# gdh – Glucose 1-dehydrogenase, Bacillus subtilis [P12310]

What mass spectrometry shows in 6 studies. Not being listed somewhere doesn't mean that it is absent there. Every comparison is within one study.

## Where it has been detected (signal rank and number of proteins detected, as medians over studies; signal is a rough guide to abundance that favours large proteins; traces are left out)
* spores and germinating cells  #5 of 1500 (1 study)
* spores  #21 of 1300 (1 study)
* endospores  #91 of 140 (1 study)
* cultured cells  #840 of 1700 (2 studies, 170 to 1500)

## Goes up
* pellicle biofilm of Bacillus subtilis NCIB 3610 | 20 h vs 8 h of biofilm growth | quantified only in 20 h (n=3)
* pellicle biofilm of Bacillus subtilis NCIB 3610 | 32 h vs 8 h of biofilm growth | quantified only in 32 h (n=3)